## carnosine synthase 1 (CARNS1) in Equus caballus

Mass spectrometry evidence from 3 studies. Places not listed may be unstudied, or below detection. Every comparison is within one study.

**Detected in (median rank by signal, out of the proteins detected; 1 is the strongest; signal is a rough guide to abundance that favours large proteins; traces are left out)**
right atrium; #1700 of 3900 (2 studies, 1100 to 2200)
left atrium; #1600 of 3100 (3 studies, 1400 to 2800)
left ventricle; #1800 of 3600 (2 studies, 1100 to 2500)
right ventricle; #2400 of 4600 (1 study)